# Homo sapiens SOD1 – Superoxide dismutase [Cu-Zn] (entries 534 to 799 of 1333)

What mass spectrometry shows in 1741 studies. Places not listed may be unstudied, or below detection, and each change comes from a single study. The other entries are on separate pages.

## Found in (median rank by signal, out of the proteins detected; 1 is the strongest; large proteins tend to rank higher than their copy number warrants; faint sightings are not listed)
* SK-N-SH cells  #380 of 3300 (1 study)
* choroid plexus organoids  #520 of 6300 (1 study)
* RPE1 cells  #360 of 3000 (5 studies, 64 to 800)
* pelvis bone marrow  #490 of 5500 (1 study)
* prostate tumor orthograft (Homo sapiens with Mus musculus)  #360 of 3000 (1 study)
* JHOC-5 cells  #560 of 6900 (2 studies, 210 to 900)
* RMG-1 cells  #340 of 2500 (1 study)
* testis  #420 of 3900 (2 studies, 140 to 700)
* MCF10A cells  #390 of 3300 (10 studies, middle half 180 to 700)
* EA.hy926 cells  #600 of 7900 (2 studies, 120 to 1100)
* foreskin fibroblasts  #370 of 3000 (3 studies, 78 to 930)
* WM-266-4 cells  #340 of 2500 (1 study)
* amniotic fluid cells  #290 of 1800 (3 studies, 120 to 290)
* MRC-5 cells  #400 of 3500 (3 studies, 230 to 840)
* inner annulus fibrosus  #210 of 970 (1 study)
* amnion  #320 of 2100 (1 study)
* skin tumor  #550 of 6500 (1 study)
* JJN-3 cells  #640 of 8400 (1 study)
* astrocytes (Homo sapiens with Human immunodeficiency virus 1 with Severe acute respiratory syndrome coronavirus 2)  #520 of 5600 (1 study)
* left atrial appendage  #320 of 2200 (1 study)
* 1321N1 cells  #720 of 11000 (1 study)
* spleen  #400 of 3200 (1 study)
* 2102Ep cells  #400 of 3200 (1 study)
* A431 cells  #620 of 7900 (3 studies, 310 to 1500)
* Huh7 cells (Homo sapiens with Dengue virus)  #300 of 1800 (1 study)
* fibroblasts (Homo sapiens with human cytomegalovirus)  #570 of 6600 (1 study)
* breast milk  #150 of 460 (1 study)
* triple-negative breast cancer cells  #340 of 2300 (1 study)
* NCI-H838 cells  #400 of 3100 (1 study)
* MOLT-4 cells  #530 of 5600 (2 studies, 410 to 640)
* bile  #320 of 2000 (2 studies, 270 to 370)
* blood  #220 of 950 (3 studies, 76 to 850)
* cerebellum  #440 of 3700 (5 studies, 70 to 1100)
* skin epidermis  #110 of 240 (1 study)
* tumor pericytes  #530 of 5600 (1 study)
* TT cells  #640 of 8100 (1 study)
* medulla-derived Silk-Ovarioids  #170 of 580 (1 study)
* Huh7 cells (Homo sapiens with Severe acute respiratory syndrome coronavirus 2)  #560 of 5900 (2 studies, 190 to 920)
* colon  #380 of 2700 (9 studies, middle half 100 to 640)
* pancreas  #370 of 2600 (6 studies, 110 to 1400)
* temporal artery  #470 of 4200 (1 study)
* SNU-C5 cells (Homo sapiens with Escherichia coli)  #700 of 9100 (1 study)
* pancreatic cancer cells  #580 of 6300 (3 studies, 50 to 1500)
* JSQ-3 cells  #420 of 3300 (1 study)
* MDA-MB-415 cells  #470 of 4000 (1 study)
* surgical drain fluid  #310 of 1700 (1 study)
* lung adenocarcinoma cells  #560 of 5600 (3 studies, 550 to 900)
* HMy2.C1R cells  #660 of 7700 (1 study)
* urinary bladder  #420 of 3100 (2 studies, 50 to 780)
* HepAD38 cells  #500 of 4400 (1 study)
* podocytes  #370 of 2400 (1 study)
* uterosacral ligament  #220 of 870 (1 study)
* NB1 cells  #690 of 8300 (2 studies, 330 to 1100)
* saliva  #210 of 750 (12 studies, middle half 190 to 340)
* monocyte-derived dendritic cells  #350 of 2100 (1 study)
* pancreatic stellate cells  #390 of 2600 (2 studies, 88 to 700)
* inner foreskin  #180 of 580 (1 study)
* H1792 cells  #410 of 2900 (1 study)
* liver microtissues  #280 of 1300 (1 study)
* LS1034 cells  #690 of 7900 (1 study)
* skeletal muscle organoids  #240 of 920 (1 study)
* MUTZ-3 cells  #510 of 4200 (1 study)
* esophageal epithelium  #390 of 2500 (1 study)
* bone marrow mesenchymal stromal cells  #550 of 4800 (2 studies, 540 to 550)
* HT-1080 cells  #560 of 5000 (5 studies, 240 to 1500)
* SQ20B cells  #450 of 3200 (1 study)
* medulloblastoma  #700 of 7700 (2 studies, 120 to 1300)
* COR-L24 cells  #740 of 8500 (1 study)
* NP/inner annulus fibrosus  #250 of 990 (1 study)
* HBEC3-KT cells  #550 of 4600 (1 study)
* patient-derived tumoroids  #660 of 6600 (1 study)
* dermis  #390 of 2300 (3 studies, 240 to 710)
* SNU-C5 cells  #720 of 8000 (1 study)
* T24 cells  #540 of 4400 (4 studies, 160 to 950)
* carotid artery  #280 of 1200 (2 studies, 130 to 440)
* CHLA-266 cells  #430 of 2700 (1 study)
* NCI-H660 cells  #800 of 9500 (1 study)
* drain fluid  #320 of 1500 (1 study)
* pluripotent stem cells  #620 of 5600 (1 study)
* ovarian clear cell carcinoma cells  #650 of 6100 (1 study)
* sperm  #420 of 2600 (9 studies, middle half 130 to 830)
* nucleus pulposus  #240 of 830 (1 study)
* follicular fluid  #260 of 980 (1 study)
* HCT-15 cells  #640 of 5900 (2 studies, 580 to 700)
* cartilage  #210 of 620 (1 study)
* tumor-associated macrophages  #570 of 4700 (2 studies, 190 to 950)
* Huh1 cells  #640 of 5900 (2 studies, 280 to 1000)
* colorectal adenoma  #610 of 5200 (2 studies, 530 to 690)
* BT-20 cells  #660 of 6000 (2 studies, 230 to 1100)
* iPSC-derived astrocytes  #700 of 6800 (4 studies, 280 to 1500)
* cancer-associated fibroblasts  #700 of 6700 (2 studies, 690 to 700)
* carotid atherosclerotic plaque  #470 of 3000 (2 studies, 300 to 640)
* patient-derived glioblastoma cells  #550 of 4100 (1 study)
* diffuse intrinsic pontine glioma cells  #440 of 2600 (1 study)
* kidney tubular epithelial cells  #830 of 9200 (1 study)
* iPSC-derived podocytes  #500 of 3400 (1 study)
* induced pluripotent stem cells  #710 of 6700 (19 studies, middle half 340 to 930)
* THP-1 macrophages (Homo sapiens with Vaccinia virus)  #740 of 7200 (1 study)
* olfactory neuroepithelial cells  #480 of 2900 (1 study)
* NCI-H1975 cells  #650 of 5500 (2 studies, 340 to 960)
* exocrine pancreas  #670 of 5800 (2 studies, 590 to 750)
* outer foreskin  #220 of 600 (1 study)
* adipocytes  #540 of 3700 (2 studies, 110 to 970)
* induced neurons  #680 of 5900 (5 studies, 160 to 3000)
* HCC38 cells  #270 of 960 (1 study)
* T47D cells  #540 of 3800 (7 studies, 63 to 3200)
* SCC61 cells  #510 of 3300 (1 study)
* glioma stem cells  #750 of 7000 (3 studies, 44 to 1200)
* iPS cells  #520 of 3400 (5 studies, 300 to 560)
* terminal ileum  #350 of 1500 (1 study)
* iris  #470 of 2800 (1 study)
* peripheral blood leukemia cells  #680 of 5600 (3 studies, 330 to 980)
* HFF-1 cells (Homo sapiens with Human betaherpesvirus 5)  #640 of 5100 (1 study)
* A549 cells (Homo sapiens with Simian adenovirus Y25 with Severe acute respiratory syndrome coronavirus 2)  #730 of 6400 (1 study)
* NCI-H292 cells  #410 of 2000 (1 study)
* vitreous humor  #230 of 600 (4 studies, 140 to 270)
* epidermis  #400 of 1900 (5 studies, 320 to 910)
* colon mucosa  #570 of 3700 (4 studies, 130 to 2700)
* skeletal muscle myotubes  #540 of 3400 (2 studies, 180 to 910)
* H9 embryonic stem cells  #630 of 4600 (1 study)
* HEK293A cells  #620 of 4400 (1 study)
* NALM-6 cells  #850 of 8100 (1 study)
* sonicate fluid  #410 of 1900 (2 studies, 110 to 700)
* pancreatic stroma  #420 of 2000 (1 study)
* SK-HEP-1 cells  #570 of 3600 (1 study)
* BT-549 cells  #790 of 7000 (3 studies, 140 to 1300)
* ACH-3P cells  #480 of 2600 (1 study)
* ARPE-19 cells  #770 of 6600 (2 studies, 480 to 1100)
* DKFZ-BT40 cells  #710 of 5600 (1 study)
* dermal microvascular endothelial cells  #780 of 6700 (2 studies, 270 to 1300)
* PNT1A cells  #690 of 5300 (1 study)
* NCH82 cells  #490 of 2600 (1 study)
* glioblastoma stem cells  #560 of 3400 (1 study)
* hepatic stellate cells  #770 of 6400 (1 study)
* sputum  #300 of 960 (5 studies, 220 to 630)
* SUIT-2.028 cells  #400 of 1700 (1 study)
* LX-2 cells  #830 of 7300 (2 studies, 190 to 1500)
* coronary artery endothelial cells  #610 of 3900 (4 studies, 170 to 860)
* proximal colon  #390 of 1600 (1 study)
* fibroblastic foci  #510 of 2700 (1 study)
* PC-3 and PC-3M cells  #510 of 2600 (1 study)
* inner limiting membrane  #260 of 670 (1 study)
* iPSC-derived macrophages  #670 of 4500 (4 studies, 450 to 1800)
* astrocytes  #630 of 4000 (3 studies, 520 to 1100)
* C-28/I2 cells  #620 of 3800 (1 study)
* NCI-H929 cells  #920 of 8500 (1 study)
* NCI-H1568 cells  #850 of 7200 (1 study)
* iPSC-derived cardiac cells  #830 of 6800 (1 study)
* monocyte-derived macrophages  #720 of 5000 (8 studies, middle half 320 to 1000)
* cervical squamous cell carcinoma cells  #810 of 6300 (1 study)
* bone marrow mesenchymal stem cells  #640 of 4000 (3 studies, 230 to 2900)
* organotypic epidermis  #830 of 6700 (1 study)
* Huh7 cells (Homo sapiens with Poliovirus)  #430 of 1800 (1 study)
* H292 cells  #420 of 1700 (1 study)
* ovarian carcinoma  #680 of 4400 (1 study)
* BEAS-2B cells  #740 of 5100 (2 studies, 280 to 1200)
* oocytes  #450 of 1900 (1 study)
* distal colon  #410 of 1600 (1 study)
* gastric tumor stroma  #410 of 1500 (1 study)
* neural stem cell spheroids  #530 of 2600 (1 study)
* epiretinal membrane  #350 of 1200 (1 study)
* embryoid bodies  #890 of 7200 (1 study)
* MEL202 R625G-DEG cells  #930 of 7900 (1 study)
* ileal surface epithelium  #340 of 1100 (1 study)
* Flp-In T-REx 293 cells  #960 of 8300 (1 study)
* liver sinusoidal endothelial cells  #870 of 6800 (1 study)
* Patu-T cells  #560 of 2800 (1 study)
* prostate tumor xenograft  #410 of 1500 (1 study)
* HFFF-TERT fibroblasts (Homo sapiens with Vaccinia virus)  #890 of 6900 (2 studies, 770 to 1000)
* OKF6/TERT1 cells  #700 of 4100 (1 study)
* coronary artery  #320 of 880 (1 study)
* OECM-1 cells  #890 of 6700 (1 study)
* stem cell-derived cardiomyocyte aggregates  #690 of 4000 (1 study)
* thyroid gland  #690 of 4000 (3 studies, 230 to 740)
* rectal cancer  #690 of 4000 (1 study)
* nasal mucosa  #540 of 2400 (2 studies, 190 to 890)
* HFFF-TERT fibroblasts  #920 of 6900 (2 studies, 750 to 1100)
* DKFZ-BT66 cells  #850 of 5700 (1 study)
* acute myeloid leukemia cells  #740 of 4300 (1 study)
* trophoblast stem cells  #820 of 5200 (2 studies, 770 to 870)
* Huh7 cells (Homo sapiens with MERS coronavirus)  #940 of 6900 (1 study)
* UMRC-2 cells  #560 of 2400 (1 study)
* saliva (microbial community with Homo sapiens)  #380 of 1100 (1 study)
* brain microvascular endothelial cells  #800 of 4900 (5 studies, 280 to 2400)
* GP2d cells  #900 of 6200 (1 study)
* intracranial artery  #240 of 420 (1 study)
* pleura  #870 of 5500 (1 study)
* LN-229 cells  #520 of 2000 (2 studies, 130 to 900)
* articular cartilage  #300 of 630 (3 studies, 120 to 310)
* neural stem cells  #1100 of 8400 (2 studies, 340 to 1800)
* glomerulus  #510 of 1800 (5 studies, 480 to 780)
* CD8+ CAR-T cells  #960 of 6400 (1 study)
* ascending colon  #570 of 2300 (1 study)
* hair shaft  #250 of 440 (1 study)
* HFFF2 cells (Homo sapiens with Human betaherpesvirus 5)  #1000 of 6800 (1 study)
* mitral valve  #530 of 1900 (2 studies, 430 to 630)
* 1BR3-hTERT cells  #1100 of 7400 (1 study)
* breast tumor  #650 of 2800 (6 studies, 290 to 930)
* umbilical artery  #280 of 500 (1 study)
* RCC4 cells  #990 of 6300 (1 study)
* bone marrow leukemic blasts  #580 of 2200 (1 study)
* meibomian gland carcinoma cells  #760 of 3800 (1 study)
* HFFF-TERT fibroblasts (Homo sapiens with Human betaherpesvirus 5)  #1000 of 7000 (2 studies, 990 to 1100)
* induced hepatocytes  #960 of 5900 (1 study)
* bile duct  #370 of 880 (1 study)
* endometrial stromal cells  #450 of 1300 (1 study)
* A549 cells (Homo sapiens with Human adenovirus C serotype 5)  #940 of 5600 (1 study)
* blood neutrophils  #740 of 3500 (10 studies, middle half 440 to 820)
* monocyte-derived mature dendritic cells (Homo sapiens with Human alphaherpesvirus 2)  #780 of 3900 (1 study)
* embryonic stem cells  #1100 of 7100 (6 studies, 160 to 1400)
* ChiPS4 cells  #780 of 3900 (1 study)
* BPH1 cells  #500 of 1600 (1 study)
* LN-18 cells  #600 of 2300 (1 study)
* colon organoids  #740 of 3300 (3 studies, 73 to 1100)
* AC16 cells  #1000 of 6500 (2 studies, 240 to 1800)
* blood serum  #320 of 630 (3 studies, 250 to 380)
* exocrine pancreas parenchyma  #640 of 2500 (1 study)
* C-33 A cells  #480 of 1400 (1 study)
* HEK293T cells (Homo sapiens with Human immunodeficiency virus 1)  #370 of 800 (1 study)
* white matter  #590 of 2000 (6 studies, 110 to 1300)
* blood plasma  #350 of 730 (6 studies, 110 to 800)
* HEK293T cells (Homo sapiens with Human immunodeficiency virus 2)  #380 of 820 (1 study)
* aortic smooth muscle cells  #970 of 5300 (1 study)
* internal thoracic artery endothelial cells  #740 of 3000 (1 study)
* iPSC-derived cortical neurons  #990 of 5500 (2 studies, 390 to 1600)
* OMM2.3 cells  #770 of 3300 (1 study)
* KYSE-270 cells  #1200 of 8300 (1 study)
* sural nerve  #420 of 920 (1 study)
* oral squamous cell carcinoma  #940 of 4600 (1 study)
* A549-hACE2 cells  #1200 of 6700 (1 study)
* chorionic villi  #550 of 1500 (1 study)
* SUM159PT cells  #1100 of 5500 (5 studies, 130 to 4400)
* RT-112 cells  #720 of 2600 (2 studies, 67 to 1400)
* HSMM-C3 cells  #920 of 4100 (1 study)
* tubulointerstitium  #510 of 1300 (1 study)
* SW480 and SW620 cells  #870 of 3700 (1 study)
* subplate  #420 of 830 (1 study)
* medulloblastoma tumor  #1300 of 8300 (1 study)
* honeycomb cyst airway  #860 of 3500 (1 study)
* bone marrow stromal cells  #780 of 2800 (2 studies, 310 to 1200)
* A549-hACE2 cells (Homo sapiens with Severe acute respiratory syndrome coronavirus 2)  #1200 of 6700 (1 study)
* HFFF2 cells  #1200 of 6700 (1 study)
* RC-K8 cells  #1300 of 7800 (1 study)
* buccal epithelial cells  #310 of 440 (1 study)
* mammary epithelial and breast cancer cell lines  #970 of 4300 (1 study)
* hTERT RPE-1 cells  #1300 of 7100 (3 studies, 140 to 1800)
* OE19 cells  #850 of 3200 (1 study)
* fibroblasts (Homo sapiens with Murine respirovirus)  #1300 of 7300 (1 study)
* GSC456 glioblastoma stem cells  #1300 of 7000 (1 study)
* SGBS preadipocytes  #780 of 2600 (1 study)
* HaCaT cells (Homo sapiens with Human alphaherpesvirus 1)  #1200 of 5800 (1 study)
* municipal wastewater influent (microbial community with Homo sapiens)  #1500 of 9000 (1 study)
* fibroblasts  #1300 of 6800 (5 studies, 340 to 1500)
* circulating osteoprogenitor cells  #850 of 2900 (1 study)
* 143B cells  #1100 of 4500 (1 study)
* UM-UC-3 cells  #1000 of 4100 (2 studies, 410 to 1700)
* Burkitt lymphoma tumor  #1100 of 4900 (1 study)
* bone marrow mesenchymal progenitor cells  #950 of 3500 (1 study)
* fibroblasts (Homo sapiens with Human betaherpesvirus 5)  #1400 of 6900 (1 study)
* naive pluripotent stem cells  #1100 of 4300 (1 study)
* cancer cell lines  #1400 of 6900 (2 studies, 480 to 2200)
* Hs 578T cells  #1300 of 5800 (1 study)
* BT12 cells  #800 of 2400 (1 study)
* KBM-7 cells  #1400 of 7500 (1 study)
* pancreatic duct-like organoids  #1200 of 5200 (2 studies, 840 to 1500)
* iPSC-derived microglia  #1200 of 4800 (4 studies, 110 to 3000)